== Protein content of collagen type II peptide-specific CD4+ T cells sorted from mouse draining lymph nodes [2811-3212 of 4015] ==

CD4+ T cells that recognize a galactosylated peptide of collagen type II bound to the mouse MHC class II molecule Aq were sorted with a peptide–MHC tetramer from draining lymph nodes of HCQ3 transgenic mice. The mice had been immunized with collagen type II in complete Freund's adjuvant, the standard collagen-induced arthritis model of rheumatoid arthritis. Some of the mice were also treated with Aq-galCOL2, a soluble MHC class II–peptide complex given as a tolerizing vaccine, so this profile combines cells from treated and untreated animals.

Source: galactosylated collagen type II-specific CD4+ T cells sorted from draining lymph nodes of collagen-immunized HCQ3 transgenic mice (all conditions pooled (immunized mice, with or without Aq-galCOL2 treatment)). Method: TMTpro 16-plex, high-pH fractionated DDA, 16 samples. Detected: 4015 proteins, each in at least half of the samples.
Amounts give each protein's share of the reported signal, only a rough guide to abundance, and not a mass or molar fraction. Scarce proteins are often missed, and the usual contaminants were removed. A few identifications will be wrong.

- Bola1 [Q9D8S9]  24 ppm
- Tpd52l2 [Q9CYZ2]  24 ppm
- Toe1 [Q9D2E2]  24 ppm
- Ankhd1 [E9Q1M6]  24 ppm
- Grwd1 [Q810D6]  24 ppm
- Rcbtb1 [Q6NXM2]  24 ppm
- Zmat2 [Q9CPW7]  24 ppm
- Jmjd6 [Q9ERI5]  24 ppm
- Cd22 [P35329]  24 ppm
- Parp10 [Q8CIE4]  24 ppm
- Ap1s2 [Q9DB50]  24 ppm
- Ppox [P51175]  24 ppm
- Helz2 [E9QAM5]  24 ppm
- Hgh1 [Q8C3I8]  24 ppm
- Rai1 [Q61818]  23 ppm
- Lamtor2 [Q9JHS3]  23 ppm
- Rpe [Q8VEE0]  23 ppm
- Cetn2 [Q9R1K9]  23 ppm
- Ubr7 [Q8BU04]  23 ppm
- Commd10 [Q8JZY2]  23 ppm
- Ncor2 [Q9WU42]  23 ppm
- Nol11 [Q8BJW5]  23 ppm
- Qrich1 [Q3UA37]  23 ppm
- Lef1 [P27782]  23 ppm
- Znf622 [Q91VY9]  23 ppm
- Mcrs1 [Q99L90]  23 ppm
- Mepce [Q8K3A9]  23 ppm
- Ppp2r5e [Q61151]  23 ppm
- Siglec1 [Q62230]  23 ppm
- Rnpc3 [Q3UZ01]  23 ppm
- Kin [Q8K339]  23 ppm
- Gbp3 [Q61107]  23 ppm
- Ddx55 [Q6ZPL9]  23 ppm
- Ahcyl1 [Q80SW1]  23 ppm
- Aldoc [P05063]  23 ppm
- Mrps18a [Q99N85]  23 ppm
- Tmem214 [Q8BM55]  23 ppm
- Actbl2 [Q8BFZ3]  23 ppm
- Slc12a7 [Q9WVL3]  23 ppm
- Golga3 [P55937]  23 ppm
- Agap2 [Q3UHD9]  23 ppm
- Xpc [P51612]  23 ppm
- Rab19 [P35294]  23 ppm
- Gatd1 [Q8BFQ8]  23 ppm
- Nacc1 [Q7TSZ8]  23 ppm
- Scyl2 [Q8CFE4]  23 ppm
- Prmt5 [Q8CIG8]  23 ppm
- Hdac2 [P70288]  23 ppm
- Ca2 [P00920]  23 ppm
- Ccdc69 [Q3TCJ8]  23 ppm
- Mrpl21 [Q9D1N9]  23 ppm
- Pbdc1 [Q9D0B6]  23 ppm
- Cyth4 [Q80YW0]  23 ppm
- Cyld [Q80TQ2]  22 ppm
- Gm9837 [Q8C607]  22 ppm
- Ssh2 [Q5SW75]  22 ppm
- Aamdc [Q8R0P4]  22 ppm
- Gk [Q64516]  22 ppm
- Uimc1 [Q5U5Q9]  22 ppm
- Ddx50 [Q99MJ9]  22 ppm
- Eif2d [Q61211]  22 ppm
- Mrps9 [Q9D7N3]  22 ppm
- Cars1 [Q9ER72]  22 ppm
- Atp11c [Q9QZW0]  22 ppm
- Aaas [P58742]  22 ppm
- Hagh [Q99KB8]  22 ppm
- Ngly1 [Q9JI78]  22 ppm
- Prcc [Q9EQC8]  22 ppm
- Mrpl43 [Q99N89]  22 ppm
- Sec23a [Q01405]  22 ppm
- Smpd2 [O70572]  22 ppm
- Igkc [P01837]  22 ppm
- Nfatc3 [P97305]  22 ppm
- Fam114a2 [Q8VE88]  22 ppm
- Bms1 [Q6PGF5]  22 ppm
- Fli1 [P26323]  22 ppm
- Gsk3b [Q9WV60]  22 ppm
- Ehmt2 [Q9Z148]  22 ppm
- Sptlc1 [O35704]  22 ppm
- Gtf3c4 [Q8BMQ2]  22 ppm
- Dglucy [Q8BH86]  22 ppm
- Ubl3 [Q9Z2M6]  22 ppm
- Txlna [Q6PAM1]  22 ppm
- 2310022A10Rik [Q8R3Y5]  22 ppm
- Akr1c13 [Q8VC28]  22 ppm
- Golga2 [Q921M4]  22 ppm
- Cnot9 [Q9JKY0]  22 ppm
- Blvrb [Q923D2]  22 ppm
- Hspbp1 [Q99P31]  22 ppm
- Tubgcp2 [Q921G8]  22 ppm
- Appl1 [Q8K3H0]  22 ppm
- Uba3 [Q8C878]  22 ppm
- Zzef1 [Q5SSH7]  22 ppm
- Lnpk [Q7TQ95]  22 ppm
- Ap1s1 [P61967]  22 ppm
- Usp8 [Q80U87]  22 ppm
- Clp1 [Q99LI9]  22 ppm
- Acap2 [Q6ZQK5]  22 ppm
- Hsd17b8 [P50171]  22 ppm
- Wdr89 [Q9D0R9]  22 ppm
- Phax [Q9JJT9]  21 ppm
- Flot1 [O08917]  21 ppm
- Adpgk [Q8VDL4]  21 ppm
- Abcd1 [P48410]  21 ppm
- Gfm2 [Q8R2Q4]  21 ppm
- Arb2a [Q3TNH5]  21 ppm
- Polr1a [O35134]  21 ppm
- Ppme1 [Q8BVQ5]  21 ppm
- Hccs [P53702]  21 ppm
- Plekhf2 [Q91WB4]  21 ppm
- Mpdu1 [Q9R0Q9]  21 ppm
- Alkbh5 [Q3TSG4]  21 ppm
- Trim34a/Trim34b [Q99PP6]  21 ppm
- Irf2bp1 [Q8R3Y8]  21 ppm
- Znf330 [Q922H9]  21 ppm
- Morc3 [F7BJB9]  21 ppm
- Wiz [O88286]  21 ppm
- Phc2 [Q9QWH1]  21 ppm
- Cggbp1 [Q8BHG9]  21 ppm
- Tgfb1 [P04202]  21 ppm
- Ddx41 [Q91VN6]  21 ppm
- Dnaja3 [Q99M87]  21 ppm
- H6pd [Q8CFX1]  21 ppm
- Armt1 [A6H630]  21 ppm
- Dbr1 [Q923B1]  21 ppm
- Exoc3 [Q6KAR6]  21 ppm
- Msl3 [Q9WVG9]  21 ppm
- Ube4b [Q9ES00]  21 ppm
- Cmss1 [Q9CZT6]  21 ppm
- Yars2 [Q8BYL4]  21 ppm
- Marcks [P26645]  21 ppm
- Lyz1/Lyz2 [P17897]  21 ppm
- Sephs2 [P97364]  21 ppm
- Uba5 [Q8VE47]  21 ppm
- Ccdc93 [Q7TQK5]  21 ppm
- Eif2ak2 [Q03963]  21 ppm
- Ndufaf4 [Q9D1H6]  21 ppm
- Setd3 [Q91WC0]  21 ppm
- Clhc1 [Q5M6W3]  21 ppm
- Rrp1b [Q91YK2]  21 ppm
- Praf2 [Q9JIG8]  21 ppm
- Dhcr7 [O88455]  20 ppm
- Polr2i [P60898]  20 ppm
- Ccnh [Q61458]  20 ppm
- Tdg [P56581]  20 ppm
- Ubr2 [Q6WKZ8]  20 ppm
- Rpf2 [Q9JJ80]  20 ppm
- Ccnl1 [Q52KE7]  20 ppm
- Mettl14 [Q3UIK4]  20 ppm
- Mapk3 [Q63844]  20 ppm
- Ncoa2 [Q61026]  20 ppm
- Rnf114 [Q9ET26]  20 ppm
- Sgpp1 [Q9JI99]  20 ppm
- Oxsm [Q9D404]  20 ppm
- Tmed4 [Q8R1V4]  20 ppm
- Phf8 [Q80TJ7]  20 ppm
- Arsb [P50429]  20 ppm
- Synj2bp [Q9D6K5]  20 ppm
- Rbx1 [P62878]  20 ppm
- Amdhd2 [Q8JZV7]  20 ppm
- Qtrt1 [Q9JMA2]  20 ppm
- Dnaaf10 [Q8BGF3]  20 ppm
- Ddi2 [A2ADY9]  20 ppm
- Mrpl55 [Q9CZ83]  20 ppm
- Emc1 [Q8C7X2]  20 ppm
- Cnot8 [Q9D8X5]  20 ppm
- Exosc3 [Q7TQK4]  20 ppm
- Samd1 [D3YXK1]  20 ppm
- Supt4h1a/Supt4h1b [P63271]  20 ppm
- Ate1 [Q9Z2A5]  20 ppm
- Rabgef1 [Q9JM13]  20 ppm
- Cnpy2 [Q9QXT0]  20 ppm
- Scaf8 [Q6DID3]  20 ppm
- Slc27a4 [Q91VE0]  20 ppm
- Snap47 [Q8R570]  20 ppm
- Ttc33 [Q9D6K7]  20 ppm
- Stx11 [Q9D3G5]  20 ppm
- Washc2 [Q6PGL7]  20 ppm
- S100a8 [P27005]  20 ppm
- Ppil3 [Q9D6L8]  20 ppm
- Tbl2 [Q9R099]  20 ppm
- Tut1 [Q8R3F9]  20 ppm
- Paox [Q8C0L6]  20 ppm
- Snrnp27 [Q8K194]  20 ppm
- Commd8 [Q9CZG3]  20 ppm
- Get4 [Q9D1H7]  20 ppm
- Scrn2 [Q8VCA8]  20 ppm
- Smap1 [Q91VZ6]  20 ppm
- Ehd1 [Q9WVK4]  20 ppm
- Sptlc2 [P97363]  20 ppm
- Fahd2a [Q3TC72]  20 ppm
- Usp16 [Q99LG0]  20 ppm
- Shpk [Q9D5J6]  20 ppm
- Cdkn2c [Q60772]  20 ppm
- Arl14ep [Q8BIX3]  20 ppm
- Nop14 [Q8R3N1]  20 ppm
- Sf3b5 [Q923D4]  19 ppm
- Atp5pf [P97450]  19 ppm
- Arl6ip1 [Q9JKW0]  19 ppm
- Ganc [Q8BVW0]  19 ppm
- Arid2 [E9Q7E2]  19 ppm
- Mtx1 [D3Z3F4]  19 ppm
- Itpkb [B2RXC2]  19 ppm
- Plin3 [Q9DBG5]  19 ppm
- Ddrgk1 [Q80WW9]  19 ppm
- Poglut1 [Q8BYB9]  19 ppm
- Pygo2 [Q3V113]  19 ppm
- Elac2 [Q80Y81]  19 ppm
- Nop16 [Q9CPT5]  19 ppm
- Spata13 [Q5DU57]  19 ppm
- Sbno1 [Q689Z5]  19 ppm
- Scamp4 [Q9JKV5]  19 ppm
- Cwc27 [Q3TKY6]  19 ppm
- Daxx [O35613]  19 ppm
- Cpm [Q80V42]  19 ppm
- Lpl [P11152]  19 ppm
- Ofd1 [Q80Z25]  19 ppm
- Trim56 [Q80VI1]  19 ppm
- Mrpl28 [Q9D1B9]  19 ppm
- Stam2/Stam [O88811]  19 ppm
- Znf787 [Q8BIF9]  19 ppm
- Trappc13 [Q3TIR1]  19 ppm
- Lin7c/Lin7b/Lin7a [O88952]  19 ppm
- Actr1b [Q8R5C5]  19 ppm
- Ilvbl [Q8BU33]  19 ppm
- Ifi30 [Q9ESY9]  19 ppm
- Serhl [Q9EPB5]  19 ppm
- Sec24b [Q80ZX0]  19 ppm
- Rbm33 [Q9CXK9]  19 ppm
- Ccdc71 [Q8VEG0]  19 ppm
- Hat1 [Q8BY71]  19 ppm
- Eri1 [Q7TMF2]  19 ppm
- Rimoc1 [Q8BR90]  19 ppm
- Tkfc [Q8VC30]  19 ppm
- Ehmt1 [Q5DW34]  19 ppm
- Kdm2a [P59997]  19 ppm
- Rttn [Q8R4Y8]  18 ppm
- Pogz [Q8BZH4]  18 ppm
- Fam50a [Q9WV03]  18 ppm
- Stap1 [Q9JM90]  18 ppm
- Xpo4 [Q9ESJ0]  18 ppm
- Suds3 [Q8BR65]  18 ppm
- Gtf3c3 [Q3TMP1]  18 ppm
- Mcrip1 [Q3UGS4]  18 ppm
- Atg3 [Q9CPX6]  18 ppm
- Abraxas2 [Q3TCJ1]  18 ppm
- Ly9 [Q01965]  18 ppm
- Srsf9 [Q9D0B0]  18 ppm
- Gstz1 [Q9WVL0]  18 ppm
- Lum [P51885]  18 ppm
- Nbn [Q9R207]  18 ppm
- Vps37b [Q8R0J7]  18 ppm
- 1600014C10Rik [Q8WUR0]  18 ppm
- Txndc17 [Q9CQM5]  18 ppm
- Rap1b [Q99JI6]  18 ppm
- Fnbp4 [Q6ZQ03]  18 ppm
- Rbm7 [Q9CQT2]  18 ppm
- Slc25a10 [Q9QZD8]  18 ppm
- Plcl2 [Q8K394]  18 ppm
- Arpp19 [P56212]  18 ppm
- Tut7 [Q5BLK4]  18 ppm
- Sfr1 [Q8BP27]  18 ppm
- Sra1 [Q80VJ2]  18 ppm
- Ap3s1 [Q9DCR2]  18 ppm
- Arf6 [P62331]  18 ppm
- Elp2 [Q91WG4]  18 ppm
- Exoc2 [Q9D4H1]  18 ppm
- Uck1 [P52623]  18 ppm
- Gpatch1 [Q9DBM1]  18 ppm
- Nfatc1 [O88942]  18 ppm
- Ing5 [Q9D8Y8]  18 ppm
- Ifi204 [P0DOV2]  18 ppm
- Thg1l [Q9CY52]  18 ppm
- Mavs [Q8VCF0]  18 ppm
- Diablo [Q9JIQ3]  18 ppm
- Gprin3 [Q8BWS5]  18 ppm
- Vps35l [Q8BWQ6]  18 ppm
- Znf668 [Q8K2R5]  18 ppm
- Lactb2 [Q99KR3]  18 ppm
- Casp7 [P97864]  18 ppm
- Ctps1 [P70698]  18 ppm
- Exosc2 [Q8VBV3]  18 ppm
- Grap [Q9CX99]  17 ppm
- Actr5 [Q80US4]  17 ppm
- Brd3 [Q8K2F0]  17 ppm
- Timm9 [Q9WV98]  17 ppm
- Suz12 [Q80U70]  17 ppm
- Naa25 [Q8BWZ3]  17 ppm
- Sgf29 [Q9DA08]  17 ppm
- Nab2 [Q61127]  17 ppm
- Tars2 [Q3UQ84]  17 ppm
- Cnot10 [Q8BH15]  17 ppm
- Rfx1 [P48377]  17 ppm
- Ifi208 [Q3V3Q4]  17 ppm
- Strn3 [Q9ERG2]  17 ppm
- Evi2b [Q8VD58]  17 ppm
- Otud4 [B2RRE7]  17 ppm
- Stx4 [P70452]  17 ppm
- Mrps7 [Q80X85]  17 ppm
- Sec24a [Q3U2P1]  17 ppm
- Ccnk [O88874]  17 ppm
- Mak16 [Q8BGS0]  17 ppm
- Hspa4l [P48722]  17 ppm
- Arid4b [A2CG63]  17 ppm
- Tma16 [Q9CR02]  17 ppm
- Rab5a [Q9CQD1]  17 ppm
- Med1 [Q925J9]  17 ppm
- Dhx37 [Q6NZL1]  17 ppm
- Imp4 [Q8VHZ7]  17 ppm
- Srek1 [Q8BZX4]  17 ppm
- Vps26c [O35075]  17 ppm
- Rsu1 [Q01730]  17 ppm
- Zfp869 [Q9DC47]  17 ppm
- Reep5 [Q60870]  17 ppm
- Zbtb12 [Q9Z150]  17 ppm
- Nup43 [P59235]  17 ppm
- Stambpl1 [Q76N33]  17 ppm
- Vps33a [Q9D2N9]  17 ppm
- Gphn [Q8BUV3]  17 ppm
- Ubn1 [Q4G0F8]  17 ppm
- Thoc6 [Q5U4D9]  16 ppm
- Mterf2 [Q8BKY8]  16 ppm
- Ikbke [Q9R0T8]  16 ppm
- Tnpo2 [Q99LG2]  16 ppm
- Oas1a [P11928]  16 ppm
- Atxn10 [P28658]  16 ppm
- Cenpa [O35216]  16 ppm
- Ints7 [Q7TQK1]  16 ppm
- Ttf2 [Q5NC05]  16 ppm
- Nck1 [Q99M51]  16 ppm
- Dck [P43346]  16 ppm
- Tbcc [Q8VCN9]  16 ppm
- Vps53 [Q8CCB4]  16 ppm
- Camk2g [Q923T9]  16 ppm
- Phip [Q8VDD9]  16 ppm
- Washc3 [Q9CR27]  16 ppm
- Tradd [Q3U0V2]  16 ppm
- Mrpl1 [Q99N96]  16 ppm
- Cd28 [P31041]  16 ppm
- Tor1b [Q9ER41]  16 ppm
- Mtpap [Q9D0D3]  16 ppm
- Usp19 [Q3UJD6]  16 ppm
- Jakmip1 [Q8BVL9]  16 ppm
- Ing1 [Q9QXV3]  16 ppm
- Ano10 [Q8BH79]  16 ppm
- Aldh5a1 [Q8BWF0]  16 ppm
- Stx6 [Q9JKK1]  16 ppm
- Ipo4 [Q8VI75]  16 ppm
- Clasp2 [A0A1L1ST22]  16 ppm
- Cstf2t [Q8C7E9]  16 ppm
- Vipas39 [Q8BGQ1]  16 ppm
- Dctn4 [Q8CBY8]  16 ppm
- Qki [Q9QYS9]  15 ppm
- Nkap/Nkapl [Q9D0F4]  15 ppm
- Slc29a1 [Q9JIM1]  15 ppm
- Tax1bp1 [Q3UKC1]  15 ppm
- Aamp [Q3TJ22]  15 ppm
- Rbm34 [Q8C5L7]  15 ppm
- Prkab1 [Q9R078]  15 ppm
- Rasa1 [E9PYG6]  15 ppm
- Mrpl44 [Q9CY73]  15 ppm
- Dcaf7 [P61963]  15 ppm
- Mrpl19 [Q9D338]  15 ppm
- Hirip3 [Q8BLH7]  15 ppm
- Ppp1r2 [Q9DCL8]  15 ppm
- Sde2 [Q8K1J5]  15 ppm
- Fbxo38 [Q8BMI0]  15 ppm
- Rabep1 [O35551]  15 ppm
- Prcp [Q7TMR0]  15 ppm
- Rdh14 [Q9ERI6]  15 ppm
- Thap11 [Q9JJD0]  15 ppm
- Ttr [P07309]  15 ppm
- Ccdc50 [Q810U5]  15 ppm
- Aven [Q9D9K3]  15 ppm
- Trmt1l [A2RSY6]  15 ppm
- Zbtb11 [G5E8B9]  15 ppm
- Golph3 [Q9CRA5]  15 ppm
- Ercc3 [P49135]  15 ppm
- Uros [P51163]  15 ppm
- Cog4 [Q8R1U1]  15 ppm
- Cep350 [E9Q309]  15 ppm
- E2f4 [Q8R0K9]  15 ppm
- Eif1a [Q60872]  15 ppm
- Ube2j1 [Q9JJZ4]  15 ppm
- Pfdn4 [E9Q6U4]  15 ppm
- Impa2 [Q91UZ5]  15 ppm
- Lamtor3 [O88653]  15 ppm
- Lat [O54957]  15 ppm
- Wdr76 [A6PWY4]  15 ppm
- Cdk9 [Q99J95]  15 ppm
- Abhd14b [Q8VCR7]  15 ppm
- Rabepk [Q8VCH5]  15 ppm
- Hsf1 [P38532]  15 ppm
- Ighm [P01872]  15 ppm
- Htra2 [Q9JIY5]  15 ppm
- Trim30a [P15533]  15 ppm
- Taf7 [Q9R1C0]  15 ppm
- Nsdhl [Q9R1J0]  15 ppm
- Gosr1 [O88630]  15 ppm
- Psmf1 [Q8BHL8]  15 ppm
- Actr10 [Q9QZB7]  15 ppm
- Dhrs7 [Q9CXR1]  15 ppm